## protein-ribulosamine 3-kinase (Fn3k), Rattus norvegicus

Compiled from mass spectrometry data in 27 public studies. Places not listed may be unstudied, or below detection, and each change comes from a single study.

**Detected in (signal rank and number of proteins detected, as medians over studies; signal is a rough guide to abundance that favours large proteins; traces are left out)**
- kidney tubules [rank 1600 of 5900 (1 study)]
- brain [rank 1600 of 5400 (2 studies, 600 to 2700)]
- glomerulus [rank 2200 of 6200 (1 study)]
- heart [rank 1900 of 4500 (6 studies, 810 to 2800)]
- spinal cord [rank 2500 of 6700 (2 studies, 2500 to 2600)]
- skeletal muscle [rank 1900 of 3400 (1 study)]
- cerebral cortex [rank 2100 of 3900 (1 study)]
- frontal cortex [rank 2600 of 5800 (2 studies, 1600 to 3600)]
- hippocampus [rank 2500 of 5200 (6 studies, 1800 to 4100)]
- heart left ventricle [rank 2100 of 3600 (2 studies, 2100 to 2200)]
- cerebellar white matter [rank 2600 of 4900 (1 study)]
- right ventricle [rank 2700 of 5300 (1 study)]
- kidney [rank 3000 of 6200 (4 studies, 750 to 3400)]
- left ventricle [rank 2900 of 5400 (1 study)]
- cerebellum molecular layer [rank 2800 of 5100 (1 study)]
- medial amygdala [rank 2800 of 4500 (1 study)]
- right atrium [rank 3400 of 5700 (1 study)]
- neurointermediate lobe of pituitary [rank 4100 of 7000 (1 study)]
- left atrium [rank 3900 of 5600 (1 study)]

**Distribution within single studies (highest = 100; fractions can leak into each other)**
- right ventricle 100, left ventricle 81, right atrium 49, left atrium 31
- skeletal muscle 100, kidney 59, lung 13

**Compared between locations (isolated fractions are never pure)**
- Rattus norvegicus; brain vs liver: quantified only in brain (n=3)
- Rattus norvegicus; kidney vs liver: quantified only in kidney (n=3)
- Rattus norvegicus; tubules vs glomeruli, after ex vivo perifusion: 2.4-fold higher (n=3)
- heart tissue of rats; left atrium vs left ventricle: 2.3-fold lower (n=3)
- Rattus norvegicus; lung vs kidney: 5-fold lower (n=4)
- heart tissue of rats; right atrium vs right ventricle: 1.9-fold lower (n=3)
- Rattus norvegicus; leg muscle vs kidney: 1.9-fold higher (n=4)